Calponin-3 (CNN3) in Homo sapiens [Q15417] (entries 1 to 268 of 1073)

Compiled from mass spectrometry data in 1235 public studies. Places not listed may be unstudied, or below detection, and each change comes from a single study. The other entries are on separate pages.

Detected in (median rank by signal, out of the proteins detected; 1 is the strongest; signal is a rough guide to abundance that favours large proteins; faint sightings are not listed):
- neural stem cells [no. 94 of 8400 (2 studies, 84 to 100)]
- renal proximal tubular epithelial cells (Homo sapiens with BK polyomavirus) [no. 110 of 7500 (1 study)]
- MRC-5 cells (Homo sapiens with Simian adenovirus Y25 with Severe acute respiratory syndrome coronavirus 2) [no. 99 of 5900 (1 study)]
- NT2-D1 cells [no. 90 of 4800 (1 study)]
- renal proximal tubular epithelial cells [no. 120 of 7500 (1 study)]
- RCC4 cells [no. 110 of 6300 (1 study)]
- bone marrow mesenchymal stromal cells [no. 120 of 4800 (2 studies, 81 to 150)]
- anterior lens capsule [no. 130 of 5500 (1 study)]
- SNU-387 cells [no. 140 of 6300 (2 studies, 120 to 160)]
- myoblasts (Homo sapiens with Zika virus) [no. 100 of 3300 (1 study)]
- cancer-associated fibroblasts [no. 140 of 6700 (2 studies, 98 to 190)]
- MFM223 and MDA-MB-231 cells [no. 150 of 6900 (1 study)]
- valve interstitial cells [no. 160 of 7600 (1 study)]
- coronary artery smooth muscle cells [no. 110 of 3600 (2 studies, 110 to 120)]
- HFFF-TERT fibroblasts [no. 160 of 6900 (2 studies, 100 to 220)]
- cholangiocytes [no. 170 of 7500 (1 study)]
- glioma stem cells [no. 170 of 7000 (3 studies, 90 to 540)]
- LPS141 cells [no. 190 of 8200 (1 study)]
- HFFF-TERT fibroblasts (Homo sapiens with Vaccinia virus) [no. 170 of 6900 (2 studies, 110 to 230)]
- iPSC-derived astrocytes [no. 180 of 6800 (3 studies, 45 to 2000)]
- infrarenal aorta [no. 100 of 2300 (1 study)]
- dental pulp stem cells [no. 140 of 4400 (1 study)]
- LX-2 cells [no. 190 of 7300 (2 studies, 63 to 320)]
- ARPE-19 cells [no. 180 of 6600 (2 studies, 120 to 240)]
- podocytes [no. 120 of 2700 (2 studies, 110 to 130)]
- neuroepithelial stem cells [no. 130 of 3200 (1 study)]
- fibroblasts (Homo sapiens with Murine respirovirus) [no. 200 of 7300 (1 study)]
- thoracic aorta [no. 200 of 6800 (1 study)]
- KGN cells [no. 150 of 4100 (3 studies, 120 to 160)]
- astrocytes (Homo sapiens with Severe acute respiratory syndrome coronavirus 2) [no. 180 of 5600 (1 study)]
- trophectoderm stem cells [no. 130 of 3000 (1 study)]
- luminal progenitor cells [no. 190 of 5800 (1 study)]
- olfactory neuroepithelial cells [no. 140 of 2900 (1 study)]
- hTERT RPE-1 cells [no. 210 of 7100 (3 studies, 200 to 370)]
- Panc 10.05 cells [no. 200 of 5500 (1 study)]
- iPSC-derived astrocytes (Homo sapiens with JC polyomavirus) [no. 230 of 7600 (1 study)]
- AC16 cells [no. 220 of 6500 (2 studies)]
- synovial fibroblasts [no. 170 of 4100 (2 studies, 160 to 190)]
- HFFF-TERT fibroblasts (Homo sapiens with human cytomegalovirus) [no. 210 of 5800 (1 study)]
- SK-MEL-147 cells [no. 260 of 8000 (1 study)]
- astrocytes (Homo sapiens with Human immunodeficiency virus 1 with Severe acute respiratory syndrome coronavirus 2) [no. 220 of 5600 (1 study)]
- U251 cells [no. 220 of 5400 (3 studies, 140 to 400)]
- iPSC-derived midbrain progenitor cells [no. 250 of 6700 (1 study)]
- AC16 cells (Homo sapiens with Severe acute respiratory syndrome coronavirus 2) [no. 210 of 4400 (1 study)]
- pericytes (Homo sapiens with Severe acute respiratory syndrome coronavirus 2) [no. 260 of 6500 (1 study)]
- BEAS-2B cells [no. 230 of 5100 (2 studies, 190 to 270)]
- osteoblasts [no. 280 of 7100 (1 study)]
- pericytes (Homo sapiens with Human immunodeficiency virus 1 with Severe acute respiratory syndrome coronavirus 2) [no. 270 of 6500 (1 study)]
- fibroblastic foci [no. 150 of 2000 (2 studies, 60 to 240)]
- A431 cells [no. 310 of 7900 (3 studies, 240 to 2300)]
- SKOV3-IP1 cells [no. 280 of 6300 (1 study)]
- alveoli [no. 130 of 1400 (1 study)]
- HFFF2 cells [no. 290 of 6700 (1 study)]
- mesenchymal stem cells [no. 250 of 4800 (4 studies, 84 to 4000)]
- SaOS-2 cells [no. 260 of 5400 (2 studies, 220 to 310)]
- MRC-5 cells [no. 210 of 3500 (3 studies, 110 to 230)]
- A1847 cells [no. 240 of 4400 (1 study)]
- neural progenitor cells [no. 270 of 5700 (5 studies, 140 to 290)]
- cytotrophoblast progenitor cells [no. 190 of 2900 (1 study)]
- OVCAR-8 cells [no. 230 of 4100 (2 studies, 170 to 300)]
- GAMG cells [no. 310 of 7000 (2 studies, 220 to 400)]
- myoblasts [no. 190 of 2700 (2 studies, 97 to 290)]
- teratoma [no. 220 of 3400 (1 study)]
- kidney tubular epithelial cells [no. 370 of 9200 (1 study)]
- endothelial colony forming cells [no. 350 of 8300 (1 study)]
- KURAMOCHI cells [no. 280 of 5100 (1 study)]
- 1321N1 cells [no. 420 of 11000 (1 study)]
- ERα-CALUX cells [no. 280 of 4700 (1 study)]
- NCH82 cells [no. 210 of 2600 (1 study)]
- tumor pericytes [no. 300 of 5600 (1 study)]
- H226 cells [no. 230 of 3100 (1 study)]
- MDA-MB-231-LM2 cells [no. 310 of 5600 (1 study)]
- pancreatic tumor [no. 300 of 5100 (4 studies, 140 to 450)]
- DKFZ-BT40 cells [no. 320 of 5600 (1 study)]
- medulloblastoma tumor [no. 390 of 8300 (1 study)]
- NCI-H1568 cells [no. 360 of 7200 (1 study)]
- BeWo b30 cells [no. 280 of 4000 (1 study)]
- astrocytes [no. 270 of 4000 (3 studies, 100 to 500)]
- retinal pigment epithelium [no. 370 of 7100 (1 study)]
- brain organoids (Homo sapiens with Oropouche virus) [no. 320 of 5200 (1 study)]
- A431/CCKBR cells [no. 260 of 3500 (1 study)]
- hESC-derived organoids [no. 380 of 7200 (1 study)]
- iPSC-derived myoblasts [no. 340 of 5700 (1 study)]
- vestibular schwannoma [no. 100 of 530 (1 study)]
- cardiac fibroblasts [no. 250 of 3200 (2 studies, 190 to 320)]
- hepatic stellate cells [no. 360 of 6400 (1 study)]
- bone marrow mesenchymal progenitor cells [no. 260 of 3500 (1 study)]
- iPS cells [no. 260 of 3400 (5 studies, 250 to 570)]
- PNT1A cells [no. 340 of 5300 (1 study)]
- BT-549 cells [no. 360 of 5900 (4 studies, 230 to 630)]
- epithelium overlying fibroblastic foci [no. 230 of 2500 (1 study)]
- KYSE-270 cells [no. 420 of 8300 (1 study)]
- femoral artery [no. 280 of 3600 (1 study)]
- dermal lymphatic endothelial cells [no. 320 of 4600 (1 study)]
- Tig120 fibroblasts [no. 280 of 3500 (1 study)]
- low-grade serous ovarian carcinoma cell lines [no. 370 of 5500 (1 study)]
- iPSC-derived endothelial cells [no. 410 of 6700 (1 study)]
- hepatic progenitor cells [no. 290 of 3400 (1 study)]
- DAOY cells [no. 380 of 5900 (2 studies, 240 to 530)]
- articular chondrocytes [no. 320 of 4000 (2 studies, 140 to 490)]
- lentoid bodies [no. 470 of 8700 (1 study)]
- bone marrow mesenchymal stem cells [no. 320 of 4000 (3 studies, 26 to 490)]
- liver endothelial cells [no. 460 of 8400 (1 study)]
- umbilical artery [no. 110 of 500 (1 study)]
- glioblastoma tumor [no. 290 of 3100 (1 study)]
- iPSC-derived midbrain dopaminergic neurons [no. 420 of 6800 (2 studies, 170 to 680)]
- bone marrow stromal cells [no. 270 of 2800 (2 studies, 54 to 490)]
- liver sinusoidal endothelial cells [no. 430 of 6800 (1 study)]
- HCT-15 cells [no. 400 of 5900 (2 studies, 190 to 610)]
- COR-L24 cells [no. 480 of 8500 (1 study)]
- NCI-H1650 cells [no. 300 of 3300 (1 study)]
- carotid atherosclerotic plaque [no. 290 of 3000 (2 studies, 230 to 350)]
- ES-2 cells [no. 360 of 4800 (1 study)]
- WI-38 cells [no. 260 of 2500 (1 study)]
- carotid artery [no. 250 of 2200 (1 study)]
- 293T cells (Homo sapiens with Severe acute respiratory syndrome coronavirus 2) [no. 470 of 7600 (1 study)]
- hCMEC/D3 cells [no. 400 of 5500 (2 studies, 350 to 440)]
- HAP1 cells [no. 450 of 7100 (11 studies, middle half 380 to 490)]
- pancreatic tumor stroma [no. 240 of 1900 (1 study)]
- iPSC-derived retinal pigment epithelium [no. 480 of 7600 (1 study)]
- hippocampal graft (Homo sapiens with Mus musculus) [no. 480 of 7600 (1 study)]
- pluripotent stem cell-derived neurons [no. 350 of 4100 (1 study)]
- pancreatic stellate cells [no. 290 of 2600 (2 studies, 160 to 420)]
- HFF-1 cells (Homo sapiens with Monkeypox virus) [no. 310 of 3000 (1 study)]
- gingival fibroblasts (Homo sapiens with Human alphaherpesvirus 1) [no. 410 of 5200 (1 study)]
- stem cell-derived islets [no. 390 of 4700 (1 study)]
- 786-O cells [no. 250 of 1900 (2 studies, 200 to 300)]
- SQ20B cells [no. 330 of 3200 (1 study)]
- IMR-90 cells [no. 500 of 7500 (1 study)]
- induced pluripotent stem cells [no. 480 of 7000 (20 studies, middle half 380 to 850)]
- SW1990 cells [no. 480 of 7000 (1 study)]
- differentiated SH-SY5Y cells [no. 210 of 1300 (1 study)]
- HT-1080 cells [no. 410 of 5000 (5 studies, 360 to 1200)]
- SK-MEL-28 cells [no. 490 of 7000 (2 studies, 330 to 650)]
- RPE1 cells [no. 320 of 3000 (5 studies, 220 to 540)]
- HMEC-1 cells [no. 340 of 3300 (1 study)]
- SK-N-BE(2) cells [no. 480 of 6600 (2 studies, 430 to 530)]
- hepatocyte-like cells [no. 340 of 3300 (1 study)]
- SK-MEL-239 cells [no. 410 of 4700 (1 study)]
- NT2 cells [no. 470 of 6100 (2 studies, 230 to 710)]
- aortic valve [no. 370 of 3800 (1 study)]
- mitral valve [no. 260 of 1900 (2 studies, 230 to 290)]
- SK-N-SH cells (Homo sapiens with Severe acute respiratory syndrome coronavirus 2) [no. 410 of 4600 (1 study)]
- trophectoderm-like cells [no. 560 of 8600 (1 study)]
- cardiac endothelial cells [no. 560 of 8400 (1 study)]
- DKFZ-BT66 cells [no. 460 of 5700 (1 study)]
- RD cells [no. 530 of 7700 (2 studies, 480 to 580)]
- Huh7 cells (Homo sapiens with Severe acute respiratory syndrome coronavirus 2) [no. 470 of 5900 (2 studies, 460 to 470)]
- glomerulus [no. 230 of 1400 (5 studies, 210 to 570)]
- SK-N-BE(2)-C cells [no. 420 of 4700 (1 study)]
- ReN-derived astrocytes [no. 300 of 2300 (1 study)]
- QBI-293 cells [no. 510 of 7000 (1 study)]
- HK-2 cells [no. 420 of 4600 (2 studies, 300 to 540)]
- osteosarcoma cells [no. 520 of 7100 (1 study)]
- colon cancer cells [no. 480 of 6100 (1 study)]
- LN-18 cells [no. 290 of 2300 (1 study)]
- ABC-1 cells [no. 360 of 3300 (1 study)]
- epiretinal membrane [no. 210 of 1200 (1 study)]
- iPSC-derived cardiac cells [no. 520 of 6800 (1 study)]
- HFF-1 cells (Homo sapiens with Human betaherpesvirus 5) [no. 450 of 5100 (1 study)]
- U2OS cells [no. 440 of 4800 (20 studies, middle half 340 to 710)]
- Huh7 cells [no. 530 of 7000 (12 studies, middle half 400 to 880)]
- H9 embryonic stem cells [no. 430 of 4600 (1 study)]
- ovarian tumor [no. 540 of 7300 (3 studies, 320 to 1200)]
- SH-SY5Y cells [no. 540 of 7100 (16 studies, middle half 410 to 700)]
- trophoblast stem cells [no. 420 of 4400 (1 study)]
- RERF-LC-KJ cells [no. 360 of 3300 (1 study)]
- HEK293A cells [no. 420 of 4400 (1 study)]
- BJ fibroblasts [no. 320 of 2500 (1 study)]
- HFFF-TERT fibroblasts (Homo sapiens with Human betaherpesvirus 5) [no. 540 of 7000 (2 studies, 480 to 600)]
- SK-OV-3 cells [no. 380 of 3400 (6 studies, 72 to 2000)]
- MDA-MB-231 cells [no. 420 of 4200 (39 studies, middle half 280 to 590)]
- tumor [no. 510 of 6200 (1 study)]
- hTERT-BJ-5ta fibroblasts [no. 310 of 2300 (1 study)]
- RPTEC/TERT1 cells [no. 380 of 3300 (2 studies, 280 to 470)]
- glioblastoma cells [no. 390 of 3600 (7 studies, 62 to 1400)]
- pericytes [no. 520 of 6500 (1 study)]
- A-498 cells [no. 480 of 5300 (2 studies, 250 to 710)]
- WM-266-4 cells [no. 320 of 2500 (1 study)]
- LGG275 astrocytoma cells [no. 480 of 5300 (1 study)]
- NCI-H838 cells [no. 370 of 3100 (1 study)]
- skin fibroblasts [no. 410 of 3800 (9 studies, middle half 310 to 640)]
- amniotic fluid cells [no. 350 of 2700 (1 study)]
- SK-N-SH cells [no. 380 of 3300 (1 study)]
- menstrual blood-derived mesenchymal stem cells [no. 240 of 1300 (1 study)]
- induced hepatocytes [no. 520 of 5900 (1 study)]
- HFF-1 cells [no. 470 of 4700 (4 studies, 290 to 650)]
- glomeruli [no. 270 of 1600 (3 studies, 220 to 520)]
- pluripotent stem cells [no. 520 of 5600 (1 study)]
- prostate cancer cells [no. 630 of 8400 (2 studies, 630 to 640)]
- pancreatic duct-like organoids [no. 500 of 5200 (2 studies, 490 to 500)]
- neural stem cell spheroids [no. 360 of 2600 (1 study)]
- iPSC-derived skeletal muscle cells [no. 240 of 1200 (1 study)]
- medulloblastoma [no. 610 of 7700 (2 studies, 370 to 860)]
- BLM cells [no. 620 of 7700 (1 study)]
- kidney tubulointerstitium [no. 580 of 6800 (1 study)]
- blood outgrowth endothelial cells [no. 640 of 8300 (1 study)]
- kidney organoids [no. 440 of 3800 (2 studies, 240 to 640)]
- BJ-5ta cells [no. 570 of 6400 (1 study)]
- SK-MEL-2 cells [no. 640 of 8000 (1 study)]
- granulosa cells [no. 450 of 4000 (4 studies, 300 to 880)]
- dermal fibroblasts [no. 520 of 5300 (10 studies, middle half 260 to 770)]
- WM239A cells [no. 600 of 7200 (1 study)]
- fibroblasts [no. 540 of 5700 (6 studies, 200 to 2100)]
- iPSC-derived neuronal cells [no. 630 of 7600 (1 study)]
- pancreatic stroma [no. 320 of 2000 (1 study)]
- double-positive cells [no. 540 of 5800 (1 study)]
- H1299 cells [no. 610 of 7300 (3 studies, 410 to 640)]
- internal thoracic artery endothelial cells [no. 400 of 3000 (1 study)]
- Huh1 cells [no. 550 of 5900 (2 studies, 480 to 620)]
- OECM-1 cells [no. 600 of 6700 (1 study)]
- MDA-MB-468 cells [no. 550 of 5600 (5 studies, 400 to 660)]
- 1BR3-hTERT cells [no. 630 of 7400 (1 study)]
- metastatic pancreatic ductal adenocarcinoma tumor [no. 610 of 7000 (1 study)]
- myotubes [no. 370 of 2500 (3 studies, 86 to 450)]
- aortic endothelial cells [no. 580 of 6100 (2 studies, 300 to 860)]
- mammary epithelial and breast cancer cell lines [no. 490 of 4300 (1 study)]
- urothelial cells (Homo sapiens with BK polyomavirus) [no. 650 of 7500 (1 study)]
- endothelial cells [no. 490 of 4300 (1 study)]
- iPSC-derived dopaminergic neurons [no. 700 of 8800 (1 study)]
- UMRC-2 cells [no. 370 of 2400 (1 study)]
- telencephalic organoids [no. 580 of 5900 (1 study)]
- cartilage chondrocytes [no. 420 of 3100 (1 study)]
- embryonic stem cells [no. 640 of 7100 (6 studies, 390 to 2400)]
- adrenal medulla [no. 370 of 2400 (1 study)]
- triple-negative breast cancer cells [no. 360 of 2300 (1 study)]
- kidney tubules [no. 540 of 5000 (1 study)]
- AGS cells [no. 550 of 5300 (3 studies, 530 to 600)]
- meibomian gland carcinoma cells [no. 470 of 3800 (1 study)]
- IGROV1 cells [no. 550 of 5200 (1 study)]
- dental pulp [no. 230 of 870 (1 study)]
- Huh7 cells (Homo sapiens with SARS coronavirus) [no. 620 of 6500 (1 study)]
- SK-N-BE(2) cells (Homo sapiens with Human alphaherpesvirus 3) [no. 580 of 5600 (1 study)]
- Huh7 cells (Homo sapiens with Poliovirus) [no. 330 of 1800 (1 study)]
- iPSC-derived podocytes [no. 460 of 3400 (1 study)]
- urothelial cells [no. 680 of 7500 (1 study)]
- A375R cells [no. 590 of 5600 (1 study)]
- iPSC-derived cardiomyocyte differentiation culture [no. 520 of 4400 (1 study)]
- cortical organoids [no. 550 of 4800 (5 studies, 310 to 1300)]
- adipose-derived stem cells [no. 440 of 3100 (1 study)]
- kidney cortex [no. 620 of 6200 (1 study)]
- HPNE cells [no. 560 of 4900 (1 study)]
- bronchial epithelial cells (Homo sapiens with Severe acute respiratory syndrome coronavirus 2) [no. 580 of 5400 (1 study)]
- SNU-423 cells [no. 640 of 6600 (1 study)]
- ChiPS4 cells [no. 490 of 3900 (1 study)]
- fibroblasts (Homo sapiens with human cytomegalovirus) [no. 650 of 6600 (1 study)]
- dermal microvascular endothelial cells [no. 650 of 6700 (2 studies, 460 to 840)]
- cortex-derived Silk-Ovarioids [no. 190 of 580 (1 study)]
- liver metastasis [no. 670 of 7000 (1 study)]
- HMC3 cells [no. 720 of 8100 (2 studies, 690 to 750)]
- DU145 cells [no. 630 of 6200 (2 studies, 480 to 790)]
- SK-N-SH cells (Homo sapiens with Japanese encephalitis virus) [no. 460 of 3200 (1 study)]
- spleen [no. 470 of 3200 (1 study)]
- patient-derived glioblastoma cells [no. 530 of 4100 (1 study)]
- frontal lobe [no. 450 of 3000 (1 study)]
- iPSC-derived neurons [no. 690 of 6800 (6 studies, 360 to 3500)]
- ACH-3P cells [no. 430 of 2600 (1 study)]
- HCC1937 cells [no. 540 of 4100 (1 study)]
- induced neurons [no. 650 of 5900 (5 studies, 87 to 1400)]
- gastric tumor stroma [no. 330 of 1500 (1 study)]
- SK-N-SH cells (Homo sapiens with West Nile virus) [no. 480 of 3200 (1 study)]
- LUHMES cells [no. 590 of 4700 (2 studies, 550 to 630)]
- MD55A3 cells [no. 750 of 7700 (1 study)]
- medulla-derived Silk-Ovarioids [no. 210 of 580 (1 study)]
- SU-DIPGXIII cells [no. 440 of 2600 (1 study)]
- chorionic villus [no. 220 of 680 (1 study)]
- aortic smooth muscle cells [no. 640 of 5300 (1 study)]
- iPSC-derived neural stem cells (Homo sapiens with Dengue virus) [no. 340 of 1500 (1 study)]